DPYSL3 Dihydropyrimidinase like 3, Oryctolagus cuniculus

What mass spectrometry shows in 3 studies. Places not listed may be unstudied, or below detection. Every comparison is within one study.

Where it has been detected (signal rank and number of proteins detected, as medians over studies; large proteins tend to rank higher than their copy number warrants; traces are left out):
- heart left ventricle	no. 340 of 4300 (1 study)
- liver	no. 620 of 1100 (1 study)

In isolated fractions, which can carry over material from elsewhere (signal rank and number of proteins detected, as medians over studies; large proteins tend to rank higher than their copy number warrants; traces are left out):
- brain, extracellular vesicles	no. 19 of 1600 (1 study)